# Rattus norvegicus Ndufv1, NADH dehydrogenase [ubiquinone] flavoprotein 1, mitochondrial [Q5XIH3]

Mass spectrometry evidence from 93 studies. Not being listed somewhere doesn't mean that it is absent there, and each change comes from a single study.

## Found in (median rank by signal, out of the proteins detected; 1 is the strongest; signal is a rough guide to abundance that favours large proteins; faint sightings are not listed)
* left ventricle [rank 83 of 5400 (1 study)]
* heart [rank 91 of 3200 (10 studies, middle half 72 to 120)]
* right ventricle [rank 130 of 5300 (1 study)]
* heart left ventricle [rank 100 of 3000 (6 studies, 72 to 140)]
* kidney tubules [rank 150 of 5900 (1 study)]
* right atrium [rank 170 of 5700 (1 study)]
* spinal dorsal horn [rank 110 of 1700 (1 study)]
* left atrium [rank 190 of 5600 (1 study)]
* glomerulus [rank 200 of 6200 (1 study)]
* medial amygdala [rank 210 of 4500 (1 study)]
* nucleus accumbens [rank 260 of 5900 (2 studies, 230 to 290)]
* kidney [rank 280 of 6200 (4 studies, 200 to 280)]
* visual cortex [rank 160 of 1900 (1 study)]
* plantaris muscle [rank 120 of 1100 (1 study)]
* hippocampus [rank 260 of 4200 (10 studies, middle half 210 to 280)]
* neocortex [rank 230 of 3300 (1 study)]
* spermatocytes [rank 280 of 4300 (1 study)]
* skeletal muscle [rank 250 of 3400 (1 study)]
* brain [rank 260 of 3300 (5 studies, 220 to 460)]
* cardiomyocyte-neuron co-culture [rank 240 of 2500 (1 study)]
* cardiomyocytes [rank 350 of 4000 (3 studies, 260 to 660)]
* spermatids [rank 360 of 4200 (1 study)]
* atrial cardiomyocytes [rank 380 of 4400 (1 study)]
* frontal cortex [rank 440 of 5800 (2 studies, 410 to 470)]
* medial prefrontal cortex [rank 420 of 4500 (1 study)]
* biotube graft [rank 250 of 1600 (1 study)]
* tibialis anterior muscle [rank 170 of 640 (1 study)]
* oligodendrocyte precursor cells [rank 380 of 3400 (1 study)]
* cerebellar white matter [rank 480 of 4900 (1 study)]
* cortical neurons [rank 410 of 3300 (2 studies, 350 to 460)]
* cerebellum molecular layer [rank 520 of 5100 (1 study)]
* submandibular gland [rank 500 of 4700 (1 study)]
* liver [rank 450 of 3500 (9 studies, middle half 340 to 550)]
* R28 cells [rank 500 of 4200 (1 study)]
* spinal cord [rank 690 of 6700 (2 studies, 470 to 900)]
* Sertoli cells [rank 570 of 4400 (1 study)]
* cochlea [rank 430 of 2000 (1 study)]
* INS-1E cells [rank 760 of 6300 (2 studies, 680 to 840)]
* neurointermediate lobe of pituitary [rank 840 of 7400 (2 studies, 630 to 1000)]
* trigeminal ganglion [rank 680 of 4800 (1 study)]
* testis [rank 680 of 4400 (2 studies, 600 to 750)]
* colon [rank 480 of 1800 (1 study)]
* INS-1 cells [rank 800 of 5000 (1 study)]
* primary hepatocytes [rank 530 of 2200 (1 study)]
* ovary [rank 560 of 2400 (1 study)]
* primitive heart tube [rank 1000 of 7100 (1 study)]
* bone marrow mesenchymal stromal cells [rank 1200 of 7300 (1 study)]
* cerebral cortex [rank 860 of 3900 (1 study)]
* lung [rank 1200 of 7600 (2 studies, 1100 to 1300)]
* RCS cells [rank 820 of 3400 (1 study)]
* cardiac fibroblasts [rank 750 of 2800 (1 study)]
* heart primordium [rank 1600 of 7200 (1 study)]
* astrocytes [rank 1200 of 3700 (1 study)]
* cultured neuronal cells [rank 1500 of 6300 (1 study)]
* NR8383 cells [rank 1500 of 6000 (1 study)]
* thymus [rank 1300 of 3800 (1 study)]
* PC12 cells [rank 1300 of 3600 (1 study)]

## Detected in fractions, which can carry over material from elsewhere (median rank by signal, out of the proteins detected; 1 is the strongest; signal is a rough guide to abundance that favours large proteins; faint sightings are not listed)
* heart, mitochondria [rank 33 of 790 (1 study)]
* right ventricle, mitochondria [rank 69 of 2500 (1 study)]
* hippocampus, synaptosomes [rank 85 of 2100 (1 study)]
* INS-1E cells, nucleus [rank 230 of 9300 (1 study)]
* hippocampus, synaptoneurosomes [rank 160 of 3800 (1 study)]
* kidney, mitochondria [rank 78 of 810 (1 study)]
* frontal cortex, synaptosomes [rank 260 of 6700 (1 study)]
* striatum, membranes [rank 170 of 2400 (1 study)]
* L6 myoblasts, membranes [rank 300 of 6200 (1 study)]
* liver, microsomes [rank 430 of 5400 (1 study)]
* cardiomyocytes, membranes and myofilaments [rank 260 of 1500 (1 study)]
* INS-1E cells, membranes [rank 710 of 9300 (1 study)]

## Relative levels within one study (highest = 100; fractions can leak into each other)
* left ventricle 100, right ventricle 55, right atrium 33, left atrium 31
* kidney 100, skeletal muscle 86, testis 23, lung 10
* brain 100, kidney 99, liver 49, testis 43
* fractions of INS-1E cells: nucleus 100, membranes 18, whole 14, cytoplasm 1

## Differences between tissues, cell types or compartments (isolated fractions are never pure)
* brain vs liver, in Rattus norvegicus: 2.1× higher (n=3)
* cardiac fibroblasts vs cardiomyocytes, in Rattus norvegicus: 3× lower (n=3)
* cytoplasm vs total lysate, in Rattus norvegicus INS-1E cells: 45× lower (n=3)
* nucleus vs total lysate, in Rattus norvegicus INS-1E cells: 6.8× higher (n=3)
* kidney vs liver, in Rattus norvegicus: 1.9× higher (n=3)
* tubules vs glomeruli, after ex vivo perifusion, in Rattus norvegicus: 1.9× higher (n=3)
* left atrium vs left ventricle, in heart tissue of rats: 3.2× lower (n=3)
* lung vs kidney, in Rattus norvegicus: 10× lower (n=4)
* testis vs kidney, in Rattus norvegicus: 4.2× lower (n=4)